Homo sapiens Stress-associated endoplasmic reticulum protein 1 (SERP1)

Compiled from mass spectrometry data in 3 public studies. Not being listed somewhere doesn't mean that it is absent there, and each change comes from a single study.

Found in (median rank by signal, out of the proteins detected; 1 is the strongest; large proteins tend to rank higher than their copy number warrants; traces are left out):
• mesenchymal stem cells: #4200 of 6800 (1 study)
• SW620 cells: #4900 of 7200 (1 study)

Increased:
• EBV infection (2 days) vs uninfected, in primary B cells isolated from human peripheral blood and cultured: 1.6-fold (n=3)